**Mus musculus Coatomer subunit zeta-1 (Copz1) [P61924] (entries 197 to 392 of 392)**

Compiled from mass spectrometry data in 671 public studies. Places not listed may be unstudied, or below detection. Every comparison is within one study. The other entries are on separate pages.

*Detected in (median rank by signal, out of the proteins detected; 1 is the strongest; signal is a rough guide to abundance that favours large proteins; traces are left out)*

- T-cell blasts [#1600 of 4100 (1 study)]
- retinal progenitor cells [#1700 of 4700 (1 study)]
- glomerular endothelial cells [#1600 of 4000 (1 study)]
- lung neutrophils [#1600 of 4000 (2 studies, 900 to 2300)]
- immortalized macrophages [#1800 of 4900 (1 study)]
- abscess interface (Mus musculus with Staphylococcus aureus) [#1200 of 2200 (1 study)]
- anterior presomitic mesoderm [#2200 of 7500 (1 study)]
- colonic mucus [#1000 of 1500 (1 study)]
- CD4+ T cells [#2000 of 6100 (9 studies, middle half 960 to 2300)]
- somites [#2300 of 7500 (1 study)]
- lens fiber cells [#1300 of 2300 (1 study)]
- kidney cortex [#1100 of 1800 (1 study)]
- hypothalamus [#2100 of 6300 (5 studies, 1600 to 3200)]
- dentate gyrus granule cell layer [#1600 of 3700 (1 study)]
- cultured microglia [#2200 of 7000 (1 study)]
- colon epithelial cells [#1800 of 4700 (5 studies, 1100 to 2800)]
- lung adenocarcinoma cells [#2000 of 5500 (1 study)]
- naive CD4+ T cells [#1300 of 2300 (2 studies, 990 to 1600)]
- peripheral nerve [#1500 of 2900 (1 study)]
- glomerulus [#1900 of 5100 (4 studies, 1400 to 2400)]
- kidney (Mus musculus with Mouse kidney parvovirus) [#1200 of 2100 (1 study)]
- cortical thymic epithelial cells [#1500 of 2900 (1 study)]
- intestinal crypts [#1700 of 3800 (2 studies, 1200 to 2200)]
- retina [#1800 of 4500 (10 studies, middle half 1400 to 2100)]
- posterior presomitic mesoderm [#2400 of 7400 (1 study)]
- cancer-associated fibroblasts [#2100 of 5500 (1 study)]
- cortico-hippocampal neurons [#1700 of 3800 (1 study)]
- hippocampal CA pyramidal cell layer [#1700 of 3800 (1 study)]
- MPC3 cells [#1400 of 2500 (1 study)]
- dentate gyrus [#2000 of 4700 (1 study)]
- lung tumor [#2000 of 5000 (2 studies, 1900 to 2100)]
- gastric epithelial cells [#1900 of 4400 (1 study)]
- aorta [#2000 of 4600 (2 studies, 1300 to 2600)]
- mesangial cells [#1700 of 3500 (1 study)]
- synovial fluid [#1300 of 2000 (1 study)]
- Hoxb8-FL cells [#1500 of 2600 (1 study)]
- sciatic nerve [#2200 of 5500 (6 studies, 1800 to 2700)]
- brown adipose tissue [#2000 of 4600 (9 studies, middle half 1800 to 2100)]
- nucleus accumbens [#2200 of 5400 (1 study)]
- colon epithelium (Mus musculus with Citrobacter rodentium) [#2400 of 6300 (1 study)]
- hippocampus [#2100 of 5000 (25 studies, middle half 1700 to 2800)]
- cortical GFP-negative cells [#1900 of 3900 (2 studies)]
- Ba/F3 cells [#2200 of 4900 (3 studies, 1100 to 3200)]
- KP-1 cells [#1900 of 3600 (1 study)]
- lens [#1700 of 3100 (2 studies, 1400 to 2000)]
- spinal cord [#1800 of 3400 (4 studies, 1300 to 4200)]
- brain [#2400 of 5800 (31 studies, middle half 1900 to 3000)]
- muscle satellite cells [#1700 of 2700 (1 study)]
- blood myeloid cells [#2500 of 6000 (1 study)]
- circle of Willis [#2000 of 4000 (1 study)]
- bone marrow inflammatory monocytes [#2600 of 6700 (1 study)]
- naive CD8+ T cells [#2200 of 4700 (2 studies, 1500 to 3000)]
- frontal cortex [#2400 of 5400 (2 studies, 2100 to 2700)]
- reprogrammed hepatocytes [#2000 of 3800 (1 study)]
- B16 cells [#2500 of 5600 (1 study)]
- blood basophils [#2000 of 3700 (1 study)]
- alveolar type 2 cells [#2000 of 3700 (1 study)]
- AML cells [#2500 of 5600 (1 study)]
- ventral tegmental area [#1900 of 3200 (1 study)]
- diaphragm [#2700 of 6100 (1 study)]
- Th17 cells [#2300 of 4600 (2 studies, 890 to 3700)]
- spinal cord stem cell cultures [#3000 of 7700 (1 study)]
- striatum [#2700 of 6100 (6 studies, 1200 to 4400)]
- rectus femoris muscle [#1800 of 2700 (1 study)]
- heart [#2400 of 4700 (19 studies, middle half 2000 to 2800)]
- olfactory bulb [#2100 of 3600 (3 studies, 1300 to 2800)]
- gastruloids [#2400 of 5000 (1 study)]
- spleen B cells [#2500 of 5300 (1 study)]
- astrocytes [#2900 of 6800 (2 studies, 1500 to 4300)]
- podocytes [#2600 of 5500 (2 studies, 1600 to 3600)]
- skin fibroblasts [#2600 of 5400 (1 study)]
- skeletal muscle [#2400 of 4600 (5 studies, 2300 to 3000)]
- mixed forebrain culture [#2100 of 3300 (1 study)]
- heart left ventricle [#2500 of 5000 (3 studies, 2300 to 3500)]
- quadriceps muscle [#2200 of 3700 (2 studies, 1200 to 3200)]
- MH22a cells [#2900 of 6300 (1 study)]
- lymph node fibroblastic reticular cells [#1900 of 2800 (1 study)]
- tendon [#2200 of 3600 (1 study)]
- colon (Mus musculus with Citrobacter rodentium) [#2600 of 4700 (1 study)]
- left atrium [#2800 of 5300 (2 studies, 2400 to 3200)]
- induced regulatory T cells [#2300 of 3800 (1 study)]
- right atrium [#2800 of 5500 (2 studies, 2300 to 3300)]
- B cells [#3100 of 6800 (2 studies, 1700 to 4500)]
- right ventricle [#2700 of 4900 (3 studies, 1600 to 2800)]
- activated splenocytes [#2700 of 5000 (1 study)]
- soleus muscle [#2700 of 4800 (3 studies, 1500 to 3300)]
- left ventricle [#2700 of 4900 (4 studies, 1600 to 3000)]
- LLC cells [#2900 of 5500 (1 study)]
- cortical neurons (Mus musculus with West Nile virus) [#2800 of 4800 (1 study)]
- cerebral cortex [#2800 of 5000 (9 studies, middle half 1600 to 3000)]
- B16-F10 cells [#3400 of 7400 (1 study)]
- sperm [#2700 of 4600 (2 studies, 2200 to 3300)]
- gastrocnemius muscle [#2600 of 4100 (3 studies, 2200 to 3000)]
- E0771 cells [#3200 of 6000 (1 study)]
- corpus callosum [#3100 of 5100 (2 studies, 2400 to 3800)]
- prefrontal cortex [#3300 of 5600 (4 studies, 2500 to 3700)]
- NSC-34 cells [#3600 of 6300 (1 study)]
- N9 microglia [#3600 of 6300 (1 study)]
- forebrain [#4000 of 7600 (1 study)]
- lymph node T cells [#3900 of 7000 (1 study)]
- hippocampal graft (Homo sapiens with Mus musculus) [#4100 of 7600 (1 study)]
- embryo head [#4000 of 7400 (1 study)]
- thalamus [#4500 of 8800 (1 study)]
- cortical astrocytes [#3900 of 6500 (1 study)]
- ML-1 cells [#4500 of 7000 (1 study)]
- Th2 cells [#4600 of 7100 (1 study)]
- thoracic aorta [#5200 of 7900 (1 study)]

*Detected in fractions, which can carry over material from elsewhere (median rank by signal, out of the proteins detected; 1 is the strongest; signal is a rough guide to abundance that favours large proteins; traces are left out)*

- mesothelial cells, cytosol [#570 of 4200 (1 study)]
- small intestinal epithelial cells, cytosol [#620 of 4900 (1 study)]
- stem cells, chromatin [#590 of 4300 (1 study)]
- bone marrow, cytoplasm [#790 of 7300 (1 study)]
- dental epithelium, nucleus [#410 of 2000 (1 study)]
- gonadal white adipocytes, culture medium [#800 of 6900 (1 study)]
- liver, nuclear extract [#820 of 6500 (1 study)]
- embryonic stem cells, nucleus [#810 of 5400 (2 studies, 610 to 1000)]
- brain microvessels, microvascular fragments [#1100 of 9100 (1 study)]
- lung, nuclear extract [#980 of 7400 (1 study)]
- mesothelial cells, membranes [#940 of 6000 (1 study)]
- bone marrow neutrophils, neutrophil extracellular traps [#860 of 4600 (1 study)]
- liver, membranes [#740 of 3500 (1 study)]
- bone marrow, membranes [#1200 of 8500 (1 study)]
- cortical cultures, culture medium (Mus musculus with Human alphaherpesvirus 1) [#690 of 2600 (1 study)]
- brain, nucleus [#770 of 3100 (1 study)]
- cortical cultures, culture medium [#720 of 2500 (1 study)]
- intestinal organoids, mitochondria [#760 of 2700 (1 study)]
- cortical neuron soma, soma [#1100 of 5800 (1 study)]
- small intestinal epithelial cells, membranes [#1200 of 6400 (1 study)]
- J774 macrophages, light membranes [#830 of 3100 (1 study)]
- iKras PDAC cells, OOPS organic phase [#800 of 2800 (1 study)]
- kidney, nuclear extract [#1300 of 7200 (1 study)]
- cerebral cortex, cytosol [#1500 of 8200 (1 study)]
- hippocampus, cytosol [#1500 of 7800 (1 study)]
- liver, cytoplasm [#1500 of 6600 (1 study)]
- bone marrow neutrophils, neutrophil extracellular traps (Mus musculus with SFTS virus) [#1200 of 4200 (1 study)]
- C2C12 cells, cytoplasm [#1600 of 6900 (1 study)]

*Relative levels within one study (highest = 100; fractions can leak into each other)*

- spleen 100, lung 85, thymus 49
- morula 100, 4-cell embryo 91, late 1-cell embryo 91, late 2-cell embryo 91, down to blastocyst 48
- BV-2 cells 100, microglia 41, cultured microglia 30
- liver 100, kidney 73, brain 41
- liver 100, large intestine 93, bone marrow 91, stomach 89, down to heart 16
- paw skin 100, dorsal root ganglion 81, dorsal spinal cord 50, sciatic nerve 48
- fractions of neural stem cells: cytosol 100, whole 98, nucleus 30
- fractions of 4T1 cells: 2800 g pellet 100, large extracellular vesicles 56, blebbisomes 30, small extracellular vesicles 18, down to motile vesicles 9

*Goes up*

- trametinib plus nintedanib (7 days) vs untreated — secreted proteins in concentrated culture supernatant of mouse 9091 pancreatic cancer cells — 1.6x (n=3)
- angiotensin II infusion vs saline — aorta segments of adult male Apoe-/- mice — 1.7x (n=48)
- high-fat diet vs regular chow diet, 3 months — aorta of Ldlr-deficient mice — 2.3x (n=4)
- 8 weeks high-fat diet vs 8 weeks regular chow — epididymal visceral white adipose tissue of mice — 2.1x (n=5)
- 4 weeks high-fat diet then 4 weeks chow vs 8 weeks regular chow — epididymal visceral white adipose tissue of mice — 2.2x (n=5)
- heterozygous Chchd10 mutant knock-in vs wild type — heart tissue of mice — 1.4x (n=4)
- cardiac-specific Cox10 knockout vs wild type — heart of young mice — 1.3x (n=5)
- differentiated enterocyte-like state (Wnt inhibition with IWP-2) vs crypt-like state (Wnt stimulation with CHIR99021) — mini-gut organoids grown from mouse Lgr5+ intestinal stem cells in Matrigel — 1.6x (n=3)
- differentiated (Wnt inhibition, IWP-2) vs crypt-like (Wnt stimulation, CHIR99021) — mini-gut organoids grown in Matrigel from mouse Lgr5+ intestinal stem cells — 1.6x (n=3)
- DEN-induced tumor vs nontumor tissue of DEN-treated mice — mitochondria isolated from liver of adult C3H/HeJ mice — 3.4x (n=9)
- SEKI melanoma xenograft cachexia vs tumour-free controls, females — liver of BALB/c nude mice — 1.4x (n=2)
- IgE and IL-33 vs untreated — cultured primary mouse mast cells — 1.7x (n=4)
- IL-4 and IL-33 vs untreated — cultured primary mouse mast cells — 1.9x (n=4)
- IgE, IL-4 and IL-33 vs untreated — cultured primary mouse mast cells — 2.4x (n=4)
- Pkp2 conditional knockout vs control — right ventricle of mice — 1.4x (n=5)
- p300/CBP double knockout (day 5) vs wild type — tibialis anterior skeletal muscle of adult mice — 1.4x (n=3)
- high-fat diet in low responders vs control diet — visceral white adipose tissue of adult male C57BL/6 mice — 1.9x (n=6)

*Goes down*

- LPS + IL-4 stimulation vs naive — primary B cells from mouse lymph nodes, activated in culture — 4.7x (n=3)
- blastocyst vs full-grown oocyte — blastocysts from C57BL/6J female x PWK/PhJ male mice, cultured in vitro from 8-cell embryos vs full-grown oocytes of C57BL/6J female mice — 1.9x (n=2)
- 4 weeks vs 1 week of age — brain of C57BL/6J mice — 1.6x (n=9)
- CD3/CD28 activation for 48 h vs non-stimulated, empty vector — primary CD4+ T cells from mice transduced with an empty vector — 2.5x (n=4)
- wild-type C. rodentium-attached cells (6 dpi) vs uninfected — EpCAM+ colonic epithelial cells sorted from distal colon of C57BL/6 mice — 1.5x (n=3)
- glutamate (240 min) vs untreated — cultured primary cortical neurons from mouse embryos (DIV7) — 2x (n=3)
- CYLD-deficient vs wild-type, day 3 of reprogramming — mouse embryonic fibroblasts and early iPSC colonies during reprogramming with Yamanaka factors — 2.2x (n=3)
- CYLD-deficient vs wild-type, day 4 of reprogramming — mouse embryonic fibroblasts and early iPSC colonies during reprogramming with Yamanaka factors — 1.7x (n=3)
- epiblast-like stem cells (72 h) vs 2iL ground state — mouse E14Tg2a embryonic stem cells — 2.6x (n=3)
- osmotic stress (sucrose 450 mosm/L, 24 h) vs control medium, both mock transfected — mouse embryonic fibroblast (MEF) cells — 2x (n=5)
- osmotic stress (sucrose 450 mosm/L, 24 h) vs control medium, both Bpgm knockdown — mouse embryonic fibroblast (MEF) cells — 2.2x (n=5)
- valinomycin vs vehicle — mouse NIH-3T3 fibroblasts — 1.8x (n=3)
- valinomycin with oleic acid vs valinomycin alone — mouse NIH-3T3 fibroblasts — 2.3x (n=3)
- 14-week-old vs 4-week-old females — sciatic nerve of C57BL/6J mice — 1.6x (n=3)
- fluvastatin pre-treatment vs none, both LPS + IL-4 in cholesterol-free medium — splenic B cells from adult C57BL/6J mice — 1.8x (n=4)

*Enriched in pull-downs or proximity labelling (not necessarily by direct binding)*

- Advillin-Cre TurboID vs Cre-negative control, both given biotin water — streptavidin pull-downs from L3-L5 dorsal root ganglia of adult mice fed biotin water — 6.5x (n=8)
- gamma1-COP-ultraID pull-down vs Ago2-ultraID pull-down, mock-treated — streptavidin pull-downs from mouse P19 cells expressing gamma1-COP-ultraID vs streptavidin pull-downs from mouse P19 cells expressing ultraID-Ago2 — quantified only in gamma1-COP mock (n=3)
- gamma2-COP-ultraID pull-down vs Ago2-ultraID pull-down, mock-treated — streptavidin pull-downs from mouse P19 cells expressing gamma2-COP-ultraID vs streptavidin pull-downs from mouse P19 cells expressing ultraID-Ago2 — quantified only in gamma2-COP mock (n=3)

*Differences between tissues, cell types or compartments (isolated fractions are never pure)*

- MoVes vs small EVs — extracellular vesicles from mouse 4T1 breast cancer cells — 1.8x lower (n=3)
- MoVes vs large EVs — extracellular vesicles from mouse 4T1 breast cancer cells — 7.5x lower (n=3)
- isolated brain endothelial cells vs full brain tissue — Mus musculus — 2x higher (n=4)
- secretory progenitors and deep crypt secretory cells vs stem cells — Mus musculus — 1.6x higher (n=3)
- distal vs proximal colon epithelium — Mus musculus — 1.5x lower (n=4)
- dorsal spinal cord vs dorsal root ganglia — Mus musculus — 1.6x lower (n=6)
- kidney vs brain — Mus musculus — 1.7x higher (n=2)
- kidney vs liver, ZT4 — Mus musculus nuclear extract — 1.8x lower (n=3)
- kidney vs liver, ZT10 — Mus musculus nuclear extract — 2.5x lower (n=3)
- liver vs brain — Mus musculus — 2.4x higher (n=2)
- lung vs kidney — Mus musculus — quantified only in lung (n=3)
- nucleus vs whole cell input — mouse neural stem cells — 3.3x lower (n=4)
- nucleus vs cytosol — mouse neural stem cells — 3.4x lower (n=4)
- TIS vs parental cell lysate — Mus musculus T-cell blasts — 3.3x lower (n=3)
- exosomes vs parental cell lysate — Mus musculus T-cell blasts — 3.3x lower (n=3)
- TIS vs parental cell lysate — Mus musculus T-cell blasts — 5.4x lower (n=3)
- exosomes vs parental cell lysate — Mus musculus T-cell blasts — 1.9x lower (n=3)
- thymus vs spleen — Mus musculus — 2.1x lower (n=3)